== Schizosaccharomyces pombe Vacuolar protein sorting-associated protein 1 (vps1) ==

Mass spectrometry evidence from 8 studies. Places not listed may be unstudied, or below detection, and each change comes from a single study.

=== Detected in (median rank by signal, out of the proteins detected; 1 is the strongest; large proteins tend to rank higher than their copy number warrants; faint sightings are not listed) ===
• cultured cells  #550 of 1800 (4 studies, 460 to 660)

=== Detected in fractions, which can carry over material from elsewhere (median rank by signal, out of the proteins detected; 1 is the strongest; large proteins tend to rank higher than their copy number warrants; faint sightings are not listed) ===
• cultured cells, culture medium  #500 of 2800 (1 study)

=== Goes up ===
• thiamine (4 h, slp1 repression) vs 0 h — fission yeast p41-nmt1:slp1 cells grown in EMM — 1.6-fold (n=4)
• thiamine (5 h, slp1 repression) vs 0 h — fission yeast p41-nmt1:slp1 cells grown in EMM — 1.7-fold (n=4)
• thiamine (6 h, slp1 repression) vs 0 h — fission yeast p41-nmt1:slp1 cells grown in EMM — 1.9-fold (n=4)
• phosphate-free medium for 4 h vs before starvation — Schizosaccharomyces pombe whole-cell lysates — 1.4-fold
• phosphate-free medium for 8 h vs before starvation — Schizosaccharomyces pombe whole-cell lysates — 1.7-fold
• phosphate-free medium for 12 h vs before starvation — Schizosaccharomyces pombe whole-cell lysates — 1.7-fold
• phosphate-free medium for 24 h vs before starvation — Schizosaccharomyces pombe whole-cell lysates — 1.7-fold

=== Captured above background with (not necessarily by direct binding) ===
• Ino80-3HA pull-down vs untagged control — anti-HA pull-downs from fission yeast cells — 5.2-fold (n=3)
• Epe1-GFP pull-down vs untagged control — anti-GFP pull-downs from Schizosaccharomyces pombe cells — 2.7-fold (n=3)